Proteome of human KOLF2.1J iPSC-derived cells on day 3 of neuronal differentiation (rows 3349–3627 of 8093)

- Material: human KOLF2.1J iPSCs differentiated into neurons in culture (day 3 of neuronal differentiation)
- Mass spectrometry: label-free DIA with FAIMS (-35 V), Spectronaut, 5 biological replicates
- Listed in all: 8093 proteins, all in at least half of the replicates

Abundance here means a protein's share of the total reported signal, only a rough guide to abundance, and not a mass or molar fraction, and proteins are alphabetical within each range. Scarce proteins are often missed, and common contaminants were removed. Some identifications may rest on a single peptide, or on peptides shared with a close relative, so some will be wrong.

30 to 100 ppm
{"Gene": "AACS", "Name": "Acetoacetyl-CoA synthetase"}
{"Gene": "ACTG1", "Name": "Actin, cytoplasmic 2"}
{"Gene": "ADAM17", "Name": "Disintegrin and metalloproteinase domain-containing protein 17"}
{"Gene": "ADSL", "Name": "Adenylosuccinate lyase"}
{"Gene": "AGPAT5", "Name": "1-acyl-sn-glycerol-3-phosphate acyltransferase epsilon"}
{"Gene": "AIP", "Name": "AH receptor-interacting protein"}
{"Gene": "ALKBH4", "Name": "Alpha-ketoglutarate-dependent dioxygenase alkB homolog 4"}
{"Gene": "AP3B2", "Name": "AP-3 complex subunit beta-2"}
{"Gene": "ARFGEF2", "Name": "Brefeldin A-inhibited guanine nucleotide-exchange protein 2"}
{"Gene": "ARHGEF10L", "Name": "Rho guanine nucleotide exchange factor 10-like protein"}
{"Gene": "ARMH3", "Name": "Armadillo-like helical domain-containing protein 3"}
{"Gene": "ARPP19", "Name": "cAMP-regulated phosphoprotein 19"}
{"Gene": "ASL", "Name": "Argininosuccinate lyase"}
{"Gene": "ATAD2", "Name": "ATPase family AAA domain-containing protein 2"}
{"Gene": "ATAD2B", "Name": "ATPase family AAA domain-containing protein 2B"}
{"Gene": "ATAD3B", "Name": "ATPase family AAA domain-containing protein 3B"}
{"Gene": "ATL1", "Name": "Atlastin-1"}
{"Gene": "ATP2A3", "Name": "Sarcoplasmic/endoplasmic reticulum calcium ATPase 3"}
{"Gene": "BAG1", "Name": "BAG family molecular chaperone regulator 1"}
{"Gene": "BCHE", "Name": "Cholinesterase"}
{"Gene": "BCS1L", "Name": "Mitochondrial chaperone BCS1"}
{"Gene": "BRAT1", "Name": "Integrator complex assembly factor BRAT1"}
{"Gene": "BRD2", "Name": "Bromodomain-containing protein 2"}
{"Gene": "BROX", "Name": "BRO1 domain-containing protein BROX"}
{"Gene": "BRWD3", "Name": "Bromodomain and WD repeat-containing protein 3"}
{"Gene": "C16orf87", "Name": "UPF0547 protein C16orf87"}
{"Gene": "C19orf47", "Name": "Uncharacterized protein C19orf47"}
{"Gene": "CASP9", "Name": "Caspase-9"}
{"Gene": "CD99L2", "Name": "CD99 antigen-like protein 2"}
{"Gene": "CDC27", "Name": "Cell division cycle protein 27 homolog"}
{"Gene": "CENATAC", "Name": "Centrosomal AT-AC splicing factor"}
{"Gene": "CENPC", "Name": "Centromere protein C"}
{"Gene": "CERT1", "Name": "Ceramide transfer protein"}
{"Gene": "CHCHD2P9/CHCHD2", "Name": "Putative coiled-coil-helix-coiled-coil-helix domain-containing protein CHCHD2P9, mitochondrial"}
{"Gene": "CHMP7", "Name": "Charged multivesicular body protein 7"}
{"Gene": "CHP1", "Name": "Calcineurin B homologous protein 1"}
{"Gene": "CLCN5", "Name": "H(+)/Cl(-) exchange transporter 5"}
{"Gene": "CLIP1", "Name": "CAP-Gly domain-containing linker protein 1"}
{"Gene": "CLK2", "Name": "Dual specificity protein kinase CLK2"}
{"Gene": "CLVS1", "Name": "Clavesin-1"}
{"Gene": "CMIP", "Name": "C-Maf-inducing protein"}
{"Gene": "CNTN1", "Name": "Contactin-1"}
{"Gene": "COA1", "Name": "Cytochrome c oxidase assembly factor 1 homolog"}
{"Gene": "COG1", "Name": "Conserved oligomeric Golgi complex subunit 1"}
{"Gene": "COG5", "Name": "Conserved oligomeric Golgi complex subunit 5"}
{"Gene": "CREB1", "Name": "Cyclic AMP-responsive element-binding protein 1"}
{"Gene": "CTR9", "Name": "RNA polymerase-associated protein CTR9 homolog"}
{"Gene": "CUL4A", "Name": "Cullin-4A"}
{"Gene": "CUSTOS", "Name": "Protein CUSTOS"}
{"Gene": "CYB5R2", "Name": "NADH-cytochrome b5 reductase 2"}
{"Gene": "CYP20A1", "Name": "Cytochrome P450 20A1"}
{"Gene": "DAPK1", "Name": "Death-associated protein kinase 1"}
{"Gene": "DCK", "Name": "Deoxycytidine kinase"}
{"Gene": "DCPS", "Name": "m7GpppX diphosphatase"}
{"Gene": "DHCR7", "Name": "7-dehydrocholesterol reductase"}
{"Gene": "DHRS7B", "Name": "Dehydrogenase/reductase SDR family member 7B"}
{"Gene": "DHX33", "Name": "ATP-dependent RNA helicase DHX33"}
{"Gene": "DROSHA", "Name": "Ribonuclease 3"}
{"Gene": "DYNLRB1", "Name": "Dynein light chain roadblock-type 1"}
{"Gene": "EARS2", "Name": "Nondiscriminating glutamyl-tRNA synthetase EARS2, mitochondrial"}
{"Gene": "EBF2", "Name": "Transcription factor COE2"}
{"Gene": "EEF1E1", "Name": "Eukaryotic translation elongation factor 1 epsilon-1"}
{"Gene": "EEFSEC", "Name": "Selenocysteine-specific elongation factor"}
{"Gene": "EFHD2", "Name": "EF-hand domain-containing protein D2"}
{"Gene": "EHD2", "Name": "EH domain-containing protein 2"}
{"Gene": "EIF1", "Name": "Eukaryotic translation initiation factor 1"}
{"Gene": "ELMO1", "Name": "Engulfment and cell motility protein 1"}
{"Gene": "EML1", "Name": "Echinoderm microtubule-associated protein-like 1"}
{"Gene": "FAM107B", "Name": "Protein FAM107B"}
{"Gene": "FAM91A1", "Name": "Protein FAM91A1"}
{"Gene": "FECH", "Name": "Ferrochelatase, mitochondrial"}
{"Gene": "FKBP15", "Name": "FK506-binding protein 15"}
{"Gene": "FLCN", "Name": "Folliculin"}
{"Gene": "FNBP1L", "Name": "Formin-binding protein 1-like"}
{"Gene": "FNTB", "Name": "Protein farnesyltransferase subunit beta"}
{"Gene": "GALM", "Name": "Galactose mutarotase"}
{"Gene": "GALNT16", "Name": "Polypeptide N-acetylgalactosaminyltransferase 16"}
{"Gene": "GIPC1", "Name": "PDZ domain-containing protein GIPC1"}
{"Gene": "GLRX5", "Name": "Glutaredoxin-related protein 5, mitochondrial"}
{"Gene": "GNAL", "Name": "Guanine nucleotide-binding protein G(olf) subunit alpha"}
{"Gene": "GOLGA3", "Name": "Golgin subfamily A member 3"}
{"Gene": "GPAT4", "Name": "Glycerol-3-phosphate acyltransferase 4"}
{"Gene": "GPC4", "Name": "Glypican-4"}
{"Gene": "GPRIN3", "Name": "G protein-regulated inducer of neurite outgrowth 3"}
{"Gene": "GSK3B", "Name": "Glycogen synthase kinase-3 beta"}
{"Gene": "GSTCD", "Name": "Glutathione S-transferase C-terminal domain-containing protein"}
{"Gene": "HAUS6", "Name": "HAUS augmin-like complex subunit 6"}
{"Gene": "HBS1L", "Name": "HBS1-like protein"}
{"Gene": "HERC2", "Name": "E3 ubiquitin-protein ligase HERC2"}
{"Gene": "HERC6", "Name": "Probable E3 ubiquitin-protein ligase HERC6"}
{"Gene": "HIF1AN", "Name": "Hypoxia-inducible factor 1-alpha inhibitor"}
{"Gene": "HIGD1A", "Name": "HIG1 domain family member 1A, mitochondrial"}
{"Gene": "HIPK2", "Name": "Homeodomain-interacting protein kinase 2"}
{"Gene": "HPS5", "Name": "BLOC-2 complex member HPS5"}
{"Gene": "HYCC1", "Name": "Hyccin"}
{"Gene": "INF2", "Name": "Inverted formin-2"}
{"Gene": "INHBE", "Name": "Inhibin beta E chain"}
{"Gene": "INO80E", "Name": "INO80 complex subunit E"}
{"Gene": "INPP5F", "Name": "Phosphatidylinositide phosphatase SAC2"}
{"Gene": "INTS10", "Name": "Integrator complex subunit 10"}
{"Gene": "INTS3", "Name": "Integrator complex subunit 3"}
{"Gene": "IQGAP2", "Name": "Ras GTPase-activating-like protein IQGAP2"}
{"Gene": "IRF2BP1", "Name": "Interferon regulatory factor 2-binding protein 1"}
{"Gene": "KAT5", "Name": "Histone acetyltransferase KAT5"}
{"Gene": "KGD4", "Name": "Alpha-ketoglutarate dehydrogenase component 4"}
{"Gene": "KLC4", "Name": "Kinesin light chain 4"}
{"Gene": "KLHL22", "Name": "Kelch-like protein 22"}
{"Gene": "KLHL42", "Name": "Kelch-like protein 42"}
{"Gene": "KYAT1", "Name": "Kynurenine--oxoglutarate transaminase 1"}
{"Gene": "LCOR", "Name": ""}
{"Gene": "LINGO1", "Name": "Leucine-rich repeat and immunoglobulin-like domain-containing nogo receptor-interacting protein 1"}
{"Gene": "LRRC42", "Name": "Leucine-rich repeat-containing protein 42"}
{"Gene": "LRRC58", "Name": "Leucine-rich repeat-containing protein 58"}
{"Gene": "MAP2", "Name": "Microtubule-associated protein 2"}
{"Gene": "MAP2K7", "Name": "Dual specificity mitogen-activated protein kinase kinase 7"}
{"Gene": "MAP3K7", "Name": "Mitogen-activated protein kinase kinase kinase 7"}
{"Gene": "MAPK7", "Name": "Mitogen-activated protein kinase 7"}
{"Gene": "MCCC1", "Name": "Methylcrotonoyl-CoA carboxylase subunit alpha, mitochondrial"}
{"Gene": "MEAK7", "Name": "MTOR-associated protein MEAK7"}
{"Gene": "MED20", "Name": "Mediator of RNA polymerase II transcription subunit 20"}
{"Gene": "METTL9", "Name": "Protein-L-histidine N-pros-methyltransferase"}
{"Gene": "MFN2", "Name": "Mitofusin-2"}
{"Gene": "MGA", "Name": "MAX gene-associated protein"}
{"Gene": "MGAT2", "Name": "Alpha-1,6-mannosyl-glycoprotein 2-beta-N-acetylglucosaminyltransferase"}
{"Gene": "MIDEAS", "Name": "Mitotic deacetylase associated SANT domain protein"}
{"Gene": "MIOS", "Name": "GATOR2 complex protein MIOS"}
{"Gene": "MOCS3", "Name": "Adenylyltransferase and sulfurtransferase MOCS3"}
{"Gene": "MPI", "Name": "Mannose-6-phosphate isomerase"}
{"Gene": "MRPL16", "Name": "Large ribosomal subunit protein uL16m"}
{"Gene": "MRPL46", "Name": "Large ribosomal subunit protein mL46"}
{"Gene": "MRPS15", "Name": "Small ribosomal subunit protein uS15m"}
{"Gene": "MRPS22", "Name": "Small ribosomal subunit protein mS22"}
{"Gene": "MRRF", "Name": "Ribosome-recycling factor, mitochondrial"}
{"Gene": "MRTFB", "Name": "Myocardin-related transcription factor B"}
{"Gene": "MT-CO1", "Name": "Cytochrome c oxidase subunit 1"}
{"Gene": "MTFR1L", "Name": "Mitochondrial fission regulator 1-like"}
{"Gene": "MTNAP1", "Name": "Mitochondrial nucleoid-associated protein 1"}
{"Gene": "MTX3", "Name": "Metaxin-3"}
{"Gene": "NAGLU", "Name": "Alpha-N-acetylglucosaminidase"}
{"Gene": "NAPRT", "Name": "Nicotinate phosphoribosyltransferase"}
{"Gene": "NARS2", "Name": "Asparaginyl-tRNA synthetase"}
{"Gene": "NATD1", "Name": "Protein NATD1"}
{"Gene": "NCDN", "Name": "Neurochondrin"}
{"Gene": "NDUFS7", "Name": "NADH dehydrogenase [ubiquinone] iron-sulfur protein 7, mitochondrial"}
{"Gene": "NEIL2", "Name": "Endonuclease 8-like 2"}
{"Gene": "NEO1", "Name": "Neogenin"}
{"Gene": "NFE2L2", "Name": "Nuclear factor erythroid 2-related factor 2"}
{"Gene": "NGDN", "Name": "Neuroguidin"}
{"Gene": "NIBAN2", "Name": "Protein Niban 2"}
{"Gene": "NIPBL", "Name": "Nipped-B-like protein"}
{"Gene": "NMD3", "Name": "60S ribosomal export protein NMD3"}
{"Gene": "NME4", "Name": "Nucleoside diphosphate kinase, mitochondrial"}
{"Gene": "NOVA2", "Name": "RNA-binding protein Nova-2"}
{"Gene": "NRDE2", "Name": "Nuclear exosome regulator NRDE2"}
{"Gene": "NSL1", "Name": "Kinetochore-associated protein NSL1 homolog"}
{"Gene": "NT5E", "Name": "5'-nucleotidase"}
{"Gene": "NUDT11", "Name": "Diphosphoinositol polyphosphate phosphohydrolase 3-beta"}
{"Gene": "NUP58", "Name": "Nucleoporin p58/p45"}
{"Gene": "NUS1", "Name": "Dehydrodolichyl diphosphate synthase complex subunit NUS1"}
{"Gene": "ORC1", "Name": "Origin recognition complex subunit 1"}
{"Gene": "OXA1L", "Name": "Mitochondrial inner membrane protein OXA1L"}
{"Gene": "OXCT1", "Name": "Succinyl-CoA:3-ketoacid coenzyme A transferase 1, mitochondrial"}
{"Gene": "PALD1", "Name": "Paladin"}
{"Gene": "PALLD", "Name": "Palladin"}
{"Gene": "PARP2", "Name": "Poly [ADP-ribose] polymerase 2"}
{"Gene": "PATL1", "Name": "Protein PAT1 homolog 1"}
{"Gene": "PCDHB9", "Name": "Protocadherin beta-9"}
{"Gene": "PCDHGB6", "Name": "Protocadherin gamma-B6"}
{"Gene": "PDCD2", "Name": "Programmed cell death protein 2"}
{"Gene": "PDLIM1", "Name": "PDZ and LIM domain protein 1"}
{"Gene": "PDPR", "Name": "Pyruvate dehydrogenase phosphatase regulatory subunit, mitochondrial"}
{"Gene": "PFN2", "Name": "Profilin-2"}
{"Gene": "PICALM", "Name": "Phosphatidylinositol-binding clathrin assembly protein"}
{"Gene": "PIP4K2C", "Name": "Phosphatidylinositol 5-phosphate 4-kinase type-2 gamma"}
{"Gene": "PIP4P1", "Name": "Type 1 phosphatidylinositol 4,5-bisphosphate 4-phosphatase"}
{"Gene": "PIP5K1A", "Name": "Phosphatidylinositol 4-phosphate 5-kinase type-1 alpha"}
{"Gene": "PITHD1", "Name": "PITH domain-containing protein 1"}
{"Gene": "PKN1", "Name": "Serine/threonine-protein kinase N1"}
{"Gene": "PLCB3", "Name": "1-phosphatidylinositol 4,5-bisphosphate phosphodiesterase beta-3"}
{"Gene": "POFUT2", "Name": "GDP-fucose protein O-fucosyltransferase 2"}
{"Gene": "POMK", "Name": "Protein O-mannose kinase"}
{"Gene": "PPAN", "Name": "Suppressor of SWI4 1 homolog"}
{"Gene": "PRPS2", "Name": "Ribose-phosphate pyrophosphokinase 2"}
{"Gene": "PSMB7", "Name": "Proteasome subunit beta type-7"}
{"Gene": "PTPN12", "Name": "Tyrosine-protein phosphatase non-receptor type 12"}
{"Gene": "PXN", "Name": "Paxillin"}
{"Gene": "PYCARD", "Name": "Apoptosis-associated speck-like protein containing a CARD"}
{"Gene": "QRSL1", "Name": "Glutamyl-tRNA(Gln) amidotransferase subunit A, mitochondrial"}
{"Gene": "QSER1", "Name": "Glutamine and serine rich 1"}
{"Gene": "RAB34", "Name": "Ras-related protein Rab-34"}
{"Gene": "RAD17", "Name": "Cell cycle checkpoint protein RAD17"}
{"Gene": "RAI1", "Name": "Retinoic acid-induced protein 1"}
{"Gene": "RASSF2", "Name": "Ras association domain-containing protein 2"}
{"Gene": "RBM33", "Name": "RNA-binding protein 33"}
{"Gene": "RBX1", "Name": "E3 ubiquitin-protein ligase RBX1"}
{"Gene": "REXO4", "Name": "RNA exonuclease 4"}
{"Gene": "RIMOC1", "Name": "RAB7A-interacting MON1-CCZ1 complex subunit 1"}
{"Gene": "RING1", "Name": "E3 ubiquitin-protein ligase RING1"}
{"Gene": "RP2", "Name": "Protein XRP2"}
{"Gene": "RPA3", "Name": "Replication protein A 14 kDa subunit"}
{"Gene": "RPS21", "Name": "Small ribosomal subunit protein eS21"}
{"Gene": "RSBN1", "Name": "Lysine-specific demethylase 9"}
{"Gene": "RSRC1", "Name": "Serine/Arginine-related protein 53"}
{"Gene": "RTF2", "Name": "Replication termination factor 2"}
{"Gene": "RTL1", "Name": "Retrotransposon-like protein 1"}
{"Gene": "SALL3", "Name": "Sal-like protein 3"}
{"Gene": "SAMHD1", "Name": "Deoxynucleoside triphosphate triphosphohydrolase SAMHD1"}
{"Gene": "SCFD2", "Name": "Sec1 family domain-containing protein 2"}
{"Gene": "SERPINB9", "Name": "Serpin B9"}
{"Gene": "SHC1", "Name": "SHC-transforming protein 1"}
{"Gene": "SLC25A12", "Name": "Electrogenic aspartate/glutamate antiporter SLC25A12, mitochondrial"}
{"Gene": "SLC25A21", "Name": "Mitochondrial 2-oxodicarboxylate carrier"}
{"Gene": "SLC39A10", "Name": "Zinc transporter ZIP10"}
{"Gene": "SMG5", "Name": "Nonsense-mediated mRNA decay factor SMG5"}
{"Gene": "SNTB2", "Name": "Beta-2-syntrophin"}
{"Gene": "SNX12", "Name": "Sorting nexin-12"}
{"Gene": "SORBS3", "Name": "Vinexin"}
{"Gene": "SP2", "Name": "Transcription factor Sp2"}
{"Gene": "SRSF3", "Name": "Serine/arginine-rich splicing factor 3"}
{"Gene": "SSBP3", "Name": "Single-stranded DNA-binding protein 3"}
{"Gene": "SSU72", "Name": "RNA polymerase II subunit A C-terminal domain phosphatase SSU72"}
{"Gene": "STIM1", "Name": "Stromal interaction molecule 1"}
{"Gene": "STK10", "Name": "Serine/threonine-protein kinase 10"}
{"Gene": "STRN4", "Name": "Striatin-4"}
{"Gene": "STX1B", "Name": "Syntaxin-1B"}
{"Gene": "SUDS3", "Name": "Sin3 histone deacetylase corepressor complex component SDS3"}
{"Gene": "SUMF1", "Name": "Formylglycine-generating enzyme"}
{"Gene": "SUN2", "Name": "SUN domain-containing protein 2"}
{"Gene": "SYT7", "Name": "Synaptotagmin-7"}
{"Gene": "TACO1", "Name": "Translational activator of cytochrome c oxidase 1"}
{"Gene": "TCEA2", "Name": "Transcription elongation factor A protein 2"}
{"Gene": "TCF20", "Name": "Transcription factor 20"}
{"Gene": "TDRKH", "Name": "Tudor and KH domain-containing protein"}
{"Gene": "TEAD3", "Name": "Transcriptional enhancer factor TEF-5"}
{"Gene": "THOC5", "Name": "THO complex subunit 5"}
{"Gene": "TIMELESS", "Name": "Protein timeless homolog"}
{"Gene": "TM7SF2", "Name": "Delta(14)-sterol reductase TM7SF2"}
{"Gene": "TMEM106B", "Name": "Transmembrane protein 106B"}
{"Gene": "TMEM120B", "Name": "Transmembrane protein 120B"}
{"Gene": "TMEM131", "Name": "Transmembrane protein 131"}
{"Gene": "TMEM245", "Name": "Transmembrane protein 245"}
{"Gene": "TMX2", "Name": "Thioredoxin-related transmembrane protein 2"}
{"Gene": "TOP3B", "Name": "DNA topoisomerase 3-beta-1"}
{"Gene": "TPP1", "Name": "Tripeptidyl-peptidase 1"}
{"Gene": "TPX2", "Name": "Targeting protein for Xklp2"}
{"Gene": "TRAF2", "Name": "TNF receptor-associated factor 2"}
{"Gene": "TRAPPC11", "Name": "Trafficking protein particle complex subunit 11"}
{"Gene": "TRIM62", "Name": "E3 ubiquitin-protein ligase TRIM62"}
{"Gene": "TRIM9", "Name": "E3 ubiquitin-protein ligase TRIM9"}
{"Gene": "TSC2", "Name": "Tuberin"}
{"Gene": "TTYH2", "Name": "Protein tweety homolog 2"}
{"Gene": "TWSG1", "Name": "Twisted gastrulation protein homolog 1"}
{"Gene": "TXLNA", "Name": "Alpha-taxilin"}
{"Gene": "UBE2H", "Name": "Ubiquitin-conjugating enzyme E2 H"}
{"Gene": "UBE2L6", "Name": "Ubiquitin/ISG15-conjugating enzyme E2 L6"}
{"Gene": "UBE4A", "Name": "Ubiquitin conjugation factor E4 A"}
{"Gene": "UBL5", "Name": "Ubiquitin-like protein 5"}
{"Gene": "UBN2", "Name": "Ubinuclein-2"}
{"Gene": "UQCRFS1", "Name": "Cytochrome b-c1 complex subunit Rieske, mitochondrial"}
{"Gene": "UTP11", "Name": "Probable U3 small nucleolar RNA-associated protein 11"}
{"Gene": "UXT", "Name": "Protein UXT"}
{"Gene": "VWA5A", "Name": "von Willebrand factor A domain-containing protein 5A"}
{"Gene": "WDR11", "Name": "WD repeat-containing protein 11"}
{"Gene": "WDR3", "Name": "WD repeat-containing protein 3"}
{"Gene": "WDR44", "Name": "WD repeat-containing protein 44"}
{"Gene": "WFS1", "Name": "Wolframin"}
{"Gene": "WNK2", "Name": "Serine/threonine-protein kinase WNK2"}
{"Gene": "WRAP53", "Name": "Telomerase Cajal body protein 1"}
{"Gene": "XPO6", "Name": "Exportin-6"}
{"Gene": "YEATS2", "Name": "YEATS domain-containing protein 2"}
{"Gene": "YPEL5", "Name": "Protein yippee-like 5"}
{"Gene": "ZBTB10", "Name": "Zinc finger and BTB domain-containing protein 10"}
{"Gene": "ZC3H7B", "Name": "Zinc finger CCCH domain-containing protein 7B"}
{"Gene": "ZNF267", "Name": "Zinc finger protein 267"}
{"Gene": "ZNF362", "Name": "Zinc finger protein 362"}
{"Gene": "ZNF532", "Name": "Zinc finger protein 532"}
{"Gene": "ZNF622", "Name": "Cytoplasmic 60S subunit biogenesis factor ZNF622"}
{"Gene": "ZNF629", "Name": "Zinc finger protein 629"}
{"Gene": "ZZEF1", "Name": "Zinc finger ZZ-type and EF-hand domain-containing protein 1"}